## Saccharomyces cerevisiae JJJ3 – Diphthamide biosynthesis protein 4

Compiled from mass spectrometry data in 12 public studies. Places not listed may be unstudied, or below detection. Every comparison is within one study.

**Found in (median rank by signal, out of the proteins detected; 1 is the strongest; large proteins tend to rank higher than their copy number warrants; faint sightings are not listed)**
- cultured cells — no. 2300 of 3800 (8 studies, middle half 1900 to 2600)

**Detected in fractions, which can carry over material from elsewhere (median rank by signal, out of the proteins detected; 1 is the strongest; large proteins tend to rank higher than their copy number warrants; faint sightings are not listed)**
- cultured cells, insoluble fraction — no. 840 of 3300 (1 study)

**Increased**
- 2 h recovery vs YPE growth, wild type [Saccharomyces cerevisiae cells]: 11x (n=3)

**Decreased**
- tunicamycin (4 h) vs untreated [wild-type Saccharomyces cerevisiae cells grown in SCD medium]: 2.9x (n=4)
- tunicamycin (4 h) vs untreated, in rpn4 deletion cells [wild-type Saccharomyces cerevisiae cells grown in SCD medium]: 2x (n=4)
- 42 °C for 30 min vs 25 °C [soluble fraction of Saccharomyces cerevisiae cultures]: 4.9x (n=6)
- 37 °C for 30 min then recovery at 25 °C vs 25 °C [soluble fraction of Saccharomyces cerevisiae cultures]: 3.7x (n=3)
- 42 °C for 30 min then recovery at 25 °C vs 25 °C [soluble fraction of Saccharomyces cerevisiae cultures]: 3x (n=3)
- 2 h glycerol at 37°C vs glucose, wild type [Saccharomyces cerevisiae BY4741 cells]: 6.5x (n=4)

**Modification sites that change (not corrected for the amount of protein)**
- S43 phosphorylation (P47138): nitrogen starvation vs exponential growth, wild type [Saccharomyces cerevisiae wild-type cells grown in synthetic dextrose complete medium]: 2.2x lower (n=6)